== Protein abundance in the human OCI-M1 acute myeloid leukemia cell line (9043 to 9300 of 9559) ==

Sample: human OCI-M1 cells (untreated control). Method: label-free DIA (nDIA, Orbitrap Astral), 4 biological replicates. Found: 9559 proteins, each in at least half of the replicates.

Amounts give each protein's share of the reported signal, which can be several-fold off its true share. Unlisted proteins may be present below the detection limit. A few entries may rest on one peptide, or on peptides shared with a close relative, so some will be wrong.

{"gene_name": "CENPW", "abundance (ppm)": 1.5, "seen_in": "4/4"}
{"gene_name": "ZNF680", "abundance (ppm)": 1.5, "seen_in": "4/4"}
{"gene_name": "DAZAP2", "abundance (ppm)": 1.5, "seen_in": "4/4"}
{"gene_name": "PAQR3", "abundance (ppm)": 1.5, "seen_in": "4/4"}
{"gene_name": "CCDC82", "abundance (ppm)": 1.5, "seen_in": "4/4"}
{"gene_name": "C1orf74", "abundance (ppm)": 1.5, "seen_in": "4/4"}
{"gene_name": "ZNF229", "abundance (ppm)": 1.5, "seen_in": "4/4"}
{"gene_name": "HES1", "abundance (ppm)": 1.5, "seen_in": "4/4"}
{"gene_name": "SIGLEC10", "abundance (ppm)": 1.5, "seen_in": "4/4"}
{"gene_name": "XKR8", "abundance (ppm)": 1.5, "seen_in": "4/4"}
{"gene_name": "NIPA2", "abundance (ppm)": 1.5, "seen_in": "4/4"}
{"gene_name": "TRAF3", "abundance (ppm)": 1.5, "seen_in": "4/4"}
{"gene_name": "KLF13", "abundance (ppm)": 1.5, "seen_in": "4/4"}
{"gene_name": "RELL1", "abundance (ppm)": 1.5, "seen_in": "4/4"}
{"gene_name": "ZNF7", "abundance (ppm)": 1.5, "seen_in": "4/4"}
{"gene_name": "SHLD3", "abundance (ppm)": 1.5, "seen_in": "4/4"}
{"gene_name": "ZKSCAN4", "abundance (ppm)": 1.5, "seen_in": "4/4"}
{"gene_name": "GDPD5", "abundance (ppm)": 1.5, "seen_in": "4/4"}
{"gene_name": "DYNC1I1", "abundance (ppm)": 1.5, "seen_in": "4/4"}
{"gene_name": "CSRNP1", "abundance (ppm)": 1.5, "seen_in": "4/4"}
{"gene_name": "UNC5B", "abundance (ppm)": 1.5, "seen_in": "4/4"}
{"gene_name": "TTC32", "abundance (ppm)": 1.5, "seen_in": "4/4"}
{"gene_name": "SH3BP5", "abundance (ppm)": 1.5, "seen_in": "4/4"}
{"gene_name": "SLC38A7", "abundance (ppm)": 1.5, "seen_in": "4/4"}
{"gene_name": "GLIPR1", "abundance (ppm)": 1.5, "seen_in": "4/4"}
{"gene_name": "RHPN2", "abundance (ppm)": 1.5, "seen_in": "4/4"}
{"gene_name": "ZNF45", "abundance (ppm)": 1.5, "seen_in": "4/4"}
{"gene_name": "ALDH1L2", "abundance (ppm)": 1.5, "seen_in": "3/4"}
{"gene_name": "AMPD1", "abundance (ppm)": 1.5, "seen_in": "4/4"}
{"gene_name": "CCDC88B", "abundance (ppm)": 1.5, "seen_in": "4/4"}
{"gene_name": "PLCL2", "abundance (ppm)": 1.5, "seen_in": "4/4"}
{"gene_name": "E2F8", "abundance (ppm)": 1.5, "seen_in": "4/4"}
{"gene_name": "PPRC1", "abundance (ppm)": 1.5, "seen_in": "4/4"}
{"gene_name": "ANO8", "abundance (ppm)": 1.5, "seen_in": "4/4"}
{"gene_name": "NEIL3", "abundance (ppm)": 1.5, "seen_in": "4/4"}
{"gene_name": "IKZF2", "abundance (ppm)": 1.5, "seen_in": "4/4"}
{"gene_name": "MFSD11", "abundance (ppm)": 1.5, "seen_in": "3/4"}
{"gene_name": "HBP1", "abundance (ppm)": 1.5, "seen_in": "4/4"}
{"gene_name": "HELQ", "abundance (ppm)": 1.5, "seen_in": "4/4"}
{"gene_name": "ZNF354B", "abundance (ppm)": 1.5, "seen_in": "4/4"}
{"gene_name": "ARL16", "abundance (ppm)": 1.5, "seen_in": "3/4"}
{"gene_name": "BEGAIN", "abundance (ppm)": 1.4, "seen_in": "4/4"}
{"gene_name": "METTL25", "abundance (ppm)": 1.4, "seen_in": "4/4"}
{"gene_name": "CAPRIN2", "abundance (ppm)": 1.4, "seen_in": "4/4"}
{"gene_name": "TMEM127", "abundance (ppm)": 1.4, "seen_in": "4/4"}
{"gene_name": "C11orf24", "abundance (ppm)": 1.4, "seen_in": "4/4"}
{"gene_name": "SFMBT1", "abundance (ppm)": 1.4, "seen_in": "4/4"}
{"gene_name": "TMEM183A", "abundance (ppm)": 1.4, "seen_in": "4/4"}
{"gene_name": "DCLRE1C", "abundance (ppm)": 1.4, "seen_in": "4/4"}
{"gene_name": "ZNF160", "abundance (ppm)": 1.4, "seen_in": "4/4"}
{"gene_name": "STOML1", "abundance (ppm)": 1.4, "seen_in": "3/4"}
{"gene_name": "ZNF792", "abundance (ppm)": 1.4, "seen_in": "4/4"}
{"gene_name": "PHF11", "abundance (ppm)": 1.4, "seen_in": "3/4"}
{"gene_name": "RNPEPL1", "abundance (ppm)": 1.4, "seen_in": "3/4"}
{"gene_name": "ZNF700", "abundance (ppm)": 1.4, "seen_in": "4/4"}
{"gene_name": "ZNF296", "abundance (ppm)": 1.4, "seen_in": "4/4"}
{"gene_name": "HIPK2", "abundance (ppm)": 1.4, "seen_in": "4/4"}
{"gene_name": "SH3RF1", "abundance (ppm)": 1.4, "seen_in": "4/4"}
{"gene_name": "CTSW", "abundance (ppm)": 1.4, "seen_in": "4/4"}
{"gene_name": "PGAM4", "abundance (ppm)": 1.4, "seen_in": "4/4"}
{"gene_name": "FANCF", "abundance (ppm)": 1.4, "seen_in": "4/4"}
{"gene_name": "TYSND1", "abundance (ppm)": 1.4, "seen_in": "4/4"}
{"gene_name": "PDE5A", "abundance (ppm)": 1.4, "seen_in": "4/4"}
{"gene_name": "CRY1", "abundance (ppm)": 1.4, "seen_in": "4/4"}
{"gene_name": "TXNDC2", "abundance (ppm)": 1.4, "seen_in": "4/4"}
{"gene_name": "ZNF486", "abundance (ppm)": 1.4, "seen_in": "4/4"}
{"gene_name": "CHN2", "abundance (ppm)": 1.4, "seen_in": "4/4"}
{"gene_name": "FRS2", "abundance (ppm)": 1.4, "seen_in": "2/4"}
{"gene_name": "CXCR4", "abundance (ppm)": 1.4, "seen_in": "4/4"}
{"gene_name": "HSF2", "abundance (ppm)": 1.4, "seen_in": "4/4"}
{"gene_name": "PLEKHA4", "abundance (ppm)": 1.4, "seen_in": "4/4"}
{"gene_name": "CITED2", "abundance (ppm)": 1.4, "seen_in": "4/4"}
{"gene_name": "RIMKLB", "abundance (ppm)": 1.4, "seen_in": "4/4"}
{"gene_name": "PLEKHG2", "abundance (ppm)": 1.4, "seen_in": "4/4"}
{"gene_name": "ENTPD7", "abundance (ppm)": 1.4, "seen_in": "4/4"}
{"gene_name": "APOL6", "abundance (ppm)": 1.4, "seen_in": "4/4"}
{"gene_name": "IP6K2", "abundance (ppm)": 1.4, "seen_in": "4/4"}
{"gene_name": "WNT5B", "abundance (ppm)": 1.4, "seen_in": "4/4"}
{"gene_name": "SNX24", "abundance (ppm)": 1.4, "seen_in": "4/4"}
{"gene_name": "ZNF544", "abundance (ppm)": 1.4, "seen_in": "4/4"}
{"gene_name": "ZNF708", "abundance (ppm)": 1.4, "seen_in": "4/4"}
{"gene_name": "USP18", "abundance (ppm)": 1.4, "seen_in": "4/4"}
{"gene_name": "SP4", "abundance (ppm)": 1.4, "seen_in": "4/4"}
{"gene_name": "PIGV", "abundance (ppm)": 1.4, "seen_in": "4/4"}
{"gene_name": "SLC2A6", "abundance (ppm)": 1.4, "seen_in": "4/4"}
{"gene_name": "PSTK", "abundance (ppm)": 1.4, "seen_in": "4/4"}
{"gene_name": "CREBZF", "abundance (ppm)": 1.4, "seen_in": "4/4"}
{"gene_name": "TTLL5", "abundance (ppm)": 1.4, "seen_in": "4/4"}
{"gene_name": "HAPLN4", "abundance (ppm)": 1.4, "seen_in": "4/4"}
{"gene_name": "FNIP2", "abundance (ppm)": 1.4, "seen_in": "4/4"}
{"gene_name": "ADAMTS13", "abundance (ppm)": 1.4, "seen_in": "4/4"}
{"gene_name": "ZNF625", "abundance (ppm)": 1.4, "seen_in": "4/4"}
{"gene_name": "ZNF709", "abundance (ppm)": 1.4, "seen_in": "4/4"}
{"gene_name": "TET3", "abundance (ppm)": 1.4, "seen_in": "4/4"}
{"gene_name": "FCER1A", "abundance (ppm)": 1.4, "seen_in": "4/4"}
{"gene_name": "ZNF263", "abundance (ppm)": 1.4, "seen_in": "4/4"}
{"gene_name": "CEP170P1", "abundance (ppm)": 1.4, "seen_in": "4/4"}
{"gene_name": "ZUP1", "abundance (ppm)": 1.4, "seen_in": "4/4"}
{"gene_name": "ZNF189", "abundance (ppm)": 1.3, "seen_in": "4/4"}
{"gene_name": "ZNF250", "abundance (ppm)": 1.3, "seen_in": "4/4"}
{"gene_name": "IRAK3", "abundance (ppm)": 1.3, "seen_in": "4/4"}
{"gene_name": "FAM193B", "abundance (ppm)": 1.3, "seen_in": "4/4"}
{"gene_name": "GIMAP2", "abundance (ppm)": 1.3, "seen_in": "4/4"}
{"gene_name": "ZNF789", "abundance (ppm)": 1.3, "seen_in": "4/4"}
{"gene_name": "ZNF436", "abundance (ppm)": 1.3, "seen_in": "4/4"}
{"gene_name": "CCNF", "abundance (ppm)": 1.3, "seen_in": "4/4"}
{"gene_name": "EP400P1", "abundance (ppm)": 1.3, "seen_in": "4/4"}
{"gene_name": "TIGD5", "abundance (ppm)": 1.3, "seen_in": "4/4"}
{"gene_name": "PHOSPHO1", "abundance (ppm)": 1.3, "seen_in": "3/4"}
{"gene_name": "NEMP2", "abundance (ppm)": 1.3, "seen_in": "4/4"}
{"gene_name": "CFAP418", "abundance (ppm)": 1.3, "seen_in": "4/4"}
{"gene_name": "ANAPC13", "abundance (ppm)": 1.3, "seen_in": "4/4"}
{"gene_name": "PLD6", "abundance (ppm)": 1.3, "seen_in": "4/4"}
{"gene_name": "IMMP1L", "abundance (ppm)": 1.3, "seen_in": "4/4"}
{"gene_name": "FBXO31", "abundance (ppm)": 1.3, "seen_in": "4/4"}
{"gene_name": "F8", "abundance (ppm)": 1.3, "seen_in": "4/4"}
{"gene_name": "ANGPTL2", "abundance (ppm)": 1.3, "seen_in": "2/4"}
{"gene_name": "MSL3B", "abundance (ppm)": 1.3, "seen_in": "4/4"}
{"gene_name": "COP1", "abundance (ppm)": 1.3, "seen_in": "4/4"}
{"gene_name": "ZNF341", "abundance (ppm)": 1.3, "seen_in": "4/4"}
{"gene_name": "BORA", "abundance (ppm)": 1.3, "seen_in": "4/4"}
{"gene_name": "SENP2", "abundance (ppm)": 1.3, "seen_in": "4/4"}
{"gene_name": "TEAD1", "abundance (ppm)": 1.3, "seen_in": "4/4"}
{"gene_name": "ETS1", "abundance (ppm)": 1.3, "seen_in": "3/4"}
{"gene_name": "WNT5A", "abundance (ppm)": 1.3, "seen_in": "4/4"}
{"gene_name": "SLC24A3", "abundance (ppm)": 1.3, "seen_in": "4/4"}
{"gene_name": "RUSC2", "abundance (ppm)": 1.3, "seen_in": "4/4"}
{"gene_name": "FAM221A", "abundance (ppm)": 1.3, "seen_in": "4/4"}
{"gene_name": "RASSF3", "abundance (ppm)": 1.3, "seen_in": "4/4"}
{"gene_name": "MSANTD7", "abundance (ppm)": 1.3, "seen_in": "4/4"}
{"gene_name": "CR1", "abundance (ppm)": 1.3, "seen_in": "4/4"}
{"gene_name": "ZNF732", "abundance (ppm)": 1.3, "seen_in": "4/4"}
{"gene_name": "ZNF440", "abundance (ppm)": 1.3, "seen_in": "4/4"}
{"gene_name": "ZNF260", "abundance (ppm)": 1.3, "seen_in": "4/4"}
{"gene_name": "SVBP", "abundance (ppm)": 1.3, "seen_in": "4/4"}
{"gene_name": "INO80D", "abundance (ppm)": 1.3, "seen_in": "4/4"}
{"gene_name": "GNA14", "abundance (ppm)": 1.3, "seen_in": "4/4"}
{"gene_name": "KLHL28", "abundance (ppm)": 1.3, "seen_in": "4/4"}
{"gene_name": "TULP4", "abundance (ppm)": 1.3, "seen_in": "4/4"}
{"gene_name": "CDCA4", "abundance (ppm)": 1.3, "seen_in": "3/4"}
{"gene_name": "ADCY3", "abundance (ppm)": 1.3, "seen_in": "3/4"}
{"gene_name": "DCD", "abundance (ppm)": 1.3, "seen_in": "4/4"}
{"gene_name": "PITPNM2", "abundance (ppm)": 1.3, "seen_in": "3/4"}
{"gene_name": "FST", "abundance (ppm)": 1.3, "seen_in": "4/4"}
{"gene_name": "FUZ", "abundance (ppm)": 1.2, "seen_in": "4/4"}
{"gene_name": "ZNF557", "abundance (ppm)": 1.2, "seen_in": "4/4"}
{"gene_name": "ZSCAN5A", "abundance (ppm)": 1.2, "seen_in": "4/4"}
{"gene_name": "POTEI", "abundance (ppm)": 1.2, "seen_in": "4/4"}
{"gene_name": "ACVR2B", "abundance (ppm)": 1.2, "seen_in": "3/4"}
{"gene_name": "ZBTB5", "abundance (ppm)": 1.2, "seen_in": "4/4"}
{"gene_name": "RAB11FIP2", "abundance (ppm)": 1.2, "seen_in": "4/4"}
{"gene_name": "DTNB", "abundance (ppm)": 1.2, "seen_in": "3/4"}
{"gene_name": "NKD2", "abundance (ppm)": 1.2, "seen_in": "4/4"}
{"gene_name": "LINS1", "abundance (ppm)": 1.2, "seen_in": "4/4"}
{"gene_name": "ATXN7L1", "abundance (ppm)": 1.2, "seen_in": "3/4"}
{"gene_name": "MXI1", "abundance (ppm)": 1.2, "seen_in": "3/4"}
{"gene_name": "AKAP7", "abundance (ppm)": 1.2, "seen_in": "4/4"}
{"gene_name": "SPHK1", "abundance (ppm)": 1.2, "seen_in": "3/4"}
{"gene_name": "CAMTA2", "abundance (ppm)": 1.2, "seen_in": "4/4"}
{"gene_name": "SGSM3", "abundance (ppm)": 1.2, "seen_in": "4/4"}
{"gene_name": "EID2", "abundance (ppm)": 1.2, "seen_in": "4/4"}
{"gene_name": "ABCA7", "abundance (ppm)": 1.2, "seen_in": "4/4"}
{"gene_name": "DYNLT2B", "abundance (ppm)": 1.2, "seen_in": "3/4"}
{"gene_name": "ZBED6", "abundance (ppm)": 1.2, "seen_in": "4/4"}
{"gene_name": "UVSSA", "abundance (ppm)": 1.2, "seen_in": "4/4"}
{"gene_name": "CDIP1", "abundance (ppm)": 1.2, "seen_in": "4/4"}
{"gene_name": "ZNF17", "abundance (ppm)": 1.2, "seen_in": "4/4"}
{"gene_name": "TFDP2", "abundance (ppm)": 1.2, "seen_in": "4/4"}
{"gene_name": "ZNF239", "abundance (ppm)": 1.2, "seen_in": "4/4"}
{"gene_name": "ACOT2", "abundance (ppm)": 1.2, "seen_in": "4/4"}
{"gene_name": "CEP85L", "abundance (ppm)": 1.2, "seen_in": "4/4"}
{"gene_name": "VCPKMT", "abundance (ppm)": 1.2, "seen_in": "4/4"}
{"gene_name": "ZDHHC21", "abundance (ppm)": 1.2, "seen_in": "4/4"}
{"gene_name": "SPRY2", "abundance (ppm)": 1.2, "seen_in": "4/4"}
{"gene_name": "ZNF141", "abundance (ppm)": 1.2, "seen_in": "4/4"}
{"gene_name": "MPV17L", "abundance (ppm)": 1.2, "seen_in": "3/4"}
{"gene_name": "ZNF707", "abundance (ppm)": 1.2, "seen_in": "4/4"}
{"gene_name": "POMT2", "abundance (ppm)": 1.2, "seen_in": "4/4"}
{"gene_name": "SS18L1", "abundance (ppm)": 1.2, "seen_in": "4/4"}
{"gene_name": "ZNF761", "abundance (ppm)": 1.2, "seen_in": "4/4"}
{"gene_name": "HSD3B7", "abundance (ppm)": 1.1, "seen_in": "4/4"}
{"gene_name": "USP51", "abundance (ppm)": 1.1, "seen_in": "4/4"}
{"gene_name": "HIPK1", "abundance (ppm)": 1.1, "seen_in": "4/4"}
{"gene_name": "P2RX7", "abundance (ppm)": 1.1, "seen_in": "4/4"}
{"gene_name": "SLC48A1", "abundance (ppm)": 1.1, "seen_in": "4/4"}
{"gene_name": "H1-6", "abundance (ppm)": 1.1, "seen_in": "4/4"}
{"gene_name": "ZNF354A", "abundance (ppm)": 1.1, "seen_in": "4/4"}
{"gene_name": "PIPSL", "abundance (ppm)": 1.1, "seen_in": "4/4"}
{"gene_name": "ERMAP", "abundance (ppm)": 1.1, "seen_in": "4/4"}
{"gene_name": "ZNF580", "abundance (ppm)": 1.1, "seen_in": "4/4"}
{"gene_name": "HINFP", "abundance (ppm)": 1.1, "seen_in": "4/4"}
{"gene_name": "ZNF623", "abundance (ppm)": 1.1, "seen_in": "4/4"}
{"gene_name": "PLXDC2", "abundance (ppm)": 1.1, "seen_in": "4/4"}
{"gene_name": "DYNLT3", "abundance (ppm)": 1.1, "seen_in": "4/4"}
{"gene_name": "NAIF1", "abundance (ppm)": 1.1, "seen_in": "4/4"}
{"gene_name": "C4orf46", "abundance (ppm)": 1.1, "seen_in": "4/4"}
{"gene_name": "IL6ST", "abundance (ppm)": 1.1, "seen_in": "3/4"}
{"gene_name": "RMND5B", "abundance (ppm)": 1.1, "seen_in": "2/4"}
{"gene_name": "AEN", "abundance (ppm)": 1.1, "seen_in": "3/4"}
{"gene_name": "ASPHD1", "abundance (ppm)": 1.1, "seen_in": "4/4"}
{"gene_name": "IPPK", "abundance (ppm)": 1.1, "seen_in": "4/4"}
{"gene_name": "ZNF721", "abundance (ppm)": 1.1, "seen_in": "4/4"}
{"gene_name": "MREG", "abundance (ppm)": 1.1, "seen_in": "4/4"}
{"gene_name": "BTN3A1", "abundance (ppm)": 1.1, "seen_in": "4/4"}
{"gene_name": "IGFALS", "abundance (ppm)": 1.1, "seen_in": "4/4"}
{"gene_name": "ARHGAP28", "abundance (ppm)": 1.1, "seen_in": "3/4"}
{"gene_name": "ZNF777", "abundance (ppm)": 1.1, "seen_in": "4/4"}
{"gene_name": "ZNF600", "abundance (ppm)": 1.1, "seen_in": "4/4"}
{"gene_name": "TMCC2", "abundance (ppm)": 1.1, "seen_in": "4/4"}
{"gene_name": "LMO3", "abundance (ppm)": 1.1, "seen_in": "4/4"}
{"gene_name": "PALB2", "abundance (ppm)": 1.1, "seen_in": "4/4"}
{"gene_name": "ZNF350", "abundance (ppm)": 1.1, "seen_in": "4/4"}
{"gene_name": "KLF10", "abundance (ppm)": 1.1, "seen_in": "4/4"}
{"gene_name": "SEMA3E", "abundance (ppm)": 1.1, "seen_in": "4/4"}
{"gene_name": "CTDSP2", "abundance (ppm)": 1.1, "seen_in": "4/4"}
{"gene_name": "ASB7", "abundance (ppm)": 1.1, "seen_in": "4/4"}
{"gene_name": "ATP10D", "abundance (ppm)": 1.1, "seen_in": "4/4"}
{"gene_name": "FBXL17", "abundance (ppm)": 1.1, "seen_in": "4/4"}
{"gene_name": "ST8SIA6", "abundance (ppm)": 1.1, "seen_in": "4/4"}
{"gene_name": "NIPAL3", "abundance (ppm)": 1.1, "seen_in": "4/4"}
{"gene_name": "MEF2A", "abundance (ppm)": 1.1, "seen_in": "4/4"}
{"gene_name": "C12orf60", "abundance (ppm)": 1.1, "seen_in": "4/4"}
{"gene_name": "ADSS1", "abundance (ppm)": 1.1, "seen_in": "4/4"}
{"gene_name": "SYT1", "abundance (ppm)": 1.1, "seen_in": "4/4"}
{"gene_name": "KREMEN2", "abundance (ppm)": 1.1, "seen_in": "4/4"}
{"gene_name": "C3AR1", "abundance (ppm)": 1.1, "seen_in": "4/4"}
{"gene_name": "ZSWIM3", "abundance (ppm)": 1.1, "seen_in": "4/4"}
{"gene_name": "FMO4", "abundance (ppm)": 1.1, "seen_in": "4/4"}
{"gene_name": "STK40", "abundance (ppm)": 1.1, "seen_in": "4/4"}
{"gene_name": "SPP1", "abundance (ppm)": 1.1, "seen_in": "4/4"}
{"gene_name": "RNF145", "abundance (ppm)": 1.1, "seen_in": "4/4"}
{"gene_name": "TEDC2", "abundance (ppm)": 1.1, "seen_in": "4/4"}
{"gene_name": "ZNF28", "abundance (ppm)": 1.1, "seen_in": "4/4"}
{"gene_name": "FMOD", "abundance (ppm)": 1.1, "seen_in": "4/4"}
{"gene_name": "WBP1L", "abundance (ppm)": 1.1, "seen_in": "4/4"}
{"gene_name": "ZNF585B", "abundance (ppm)": 1, "seen_in": "4/4"}
{"gene_name": "DGKQ", "abundance (ppm)": 1, "seen_in": "4/4"}
{"gene_name": "ZNF808", "abundance (ppm)": 1, "seen_in": "4/4"}
{"gene_name": "CTSO", "abundance (ppm)": 1, "seen_in": "4/4"}
{"gene_name": "FAS", "abundance (ppm)": 1, "seen_in": "4/4"}
{"gene_name": "TMEM35B", "abundance (ppm)": 1, "seen_in": "4/4"}
{"gene_name": "PKD1L1", "abundance (ppm)": 1, "seen_in": "4/4"}
{"gene_name": "SULT1C2", "abundance (ppm)": 1, "seen_in": "4/4"}
{"gene_name": "UFSP1", "abundance (ppm)": 1, "seen_in": "4/4"}
{"gene_name": "MIB2", "abundance (ppm)": 1, "seen_in": "2/4"}
{"gene_name": "ANGEL1", "abundance (ppm)": 1, "seen_in": "4/4"}
{"gene_name": "PCED1B", "abundance (ppm)": 1, "seen_in": "4/4"}
{"gene_name": "ZDHHC2", "abundance (ppm)": 1, "seen_in": "4/4"}
{"gene_name": "SPSB3", "abundance (ppm)": 1, "seen_in": "4/4"}
{"gene_name": "TSPAN18", "abundance (ppm)": 1, "seen_in": "3/4"}
{"gene_name": "MTRF1L", "abundance (ppm)": 1, "seen_in": "4/4"}
{"gene_name": "SIVA1", "abundance (ppm)": 1, "seen_in": "4/4"}
{"gene_name": "ZBTB47", "abundance (ppm)": 1, "seen_in": "4/4"}
{"gene_name": "ZNF620", "abundance (ppm)": 1, "seen_in": "3/4"}
{"gene_name": "ZNF32", "abundance (ppm)": 1, "seen_in": "3/4"}
{"gene_name": "ZNF780A", "abundance (ppm)": 1, "seen_in": "4/4"}
{"gene_name": "ANGPTL6", "abundance (ppm)": 1, "seen_in": "4/4"}
{"gene_name": "ZC3H12A", "abundance (ppm)": 1, "seen_in": "4/4"}